== Homo sapiens RSPO3 (R-spondin-3) ==

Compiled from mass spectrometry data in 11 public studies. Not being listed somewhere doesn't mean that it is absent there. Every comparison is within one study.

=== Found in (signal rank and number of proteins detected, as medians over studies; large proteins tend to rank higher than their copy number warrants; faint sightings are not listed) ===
  meninges: no. 370 of 3100 (1 study)
  telencephalic organoids: no. 1300 of 5900 (1 study)
  skeletal muscle: no. 1900 of 5100 (1 study)
  brain organoids (Homo sapiens with Oropouche virus): no. 3300 of 5200 (1 study)
  cultured adipocytes: no. 4100 of 6000 (1 study)
  cerebral organoids: no. 4700 of 6900 (2 studies, 3900 to 5400)

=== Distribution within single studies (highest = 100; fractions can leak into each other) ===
  NCI-H1437 cells culture medium 100

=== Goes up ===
  NS1 G184R vs NS1 G184 virus (dsRNA-binding mutant, F103/M106 background) — human A549 cells — 1.7× (n=6)
  bleomycin (60 ug/mL, 72 h) vs DMSO control — human A549 lung adenocarcinoma cells — 1.7× (n=5)

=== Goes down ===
  PR8 virus with NS1 F103/M106 infection vs mock — human A549 cells — 1.6× (n=6)
  prototypic OROV BeAn infection vs mock — brain organoids derived from human induced pluripotent stem cells — 2× (n=3)
  day 60 vs day 40 — intact dorsal forebrain-enriched telencephalic organoids grown from human H9 embryonic stem cells — 2.2× (n=3)

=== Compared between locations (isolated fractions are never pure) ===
  late vs early endosomes, infected without amphotericin B — Homo sapiens A549 cells — 3.1× lower (n=3)